# Gipc2 (PDZ domain-containing protein GIPC2) in Rattus norvegicus

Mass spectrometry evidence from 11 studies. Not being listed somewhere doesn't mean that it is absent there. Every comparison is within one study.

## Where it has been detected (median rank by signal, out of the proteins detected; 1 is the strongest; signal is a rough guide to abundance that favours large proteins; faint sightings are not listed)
• urine; rank 500 of 1900 (1 study)
• kidney tubules; rank 1100 of 5900 (1 study)
• INS-1 cells; rank 1100 of 5000 (1 study)
• kidney; rank 1700 of 4000 (6 studies, 950 to 1700)
• INS-1 832/13 cells; rank 1600 of 3200 (1 study)
• lung; rank 2600 of 7600 (2 studies, 2500 to 2600)
• glomerulus; rank 2300 of 6200 (1 study)
• INS-1E cells; rank 6600 of 10000 (1 study)

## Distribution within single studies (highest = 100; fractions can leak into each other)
• kidney 100, lung 51, testis 13
• fractions of INS-1E cells: cytoplasm 100, whole 27, nucleus 8, membranes 5

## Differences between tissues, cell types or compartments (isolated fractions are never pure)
• Rattus norvegicus INS-1E cells; cytoplasm vs total lysate: 2.7× higher (n=3)
• Rattus norvegicus; tubules vs glomeruli, after ex vivo perifusion: 4.3× higher (n=3)
• Rattus norvegicus; lung vs kidney: 2.1× lower (n=4)
• Rattus norvegicus; testis vs kidney: 7.3× lower (n=4)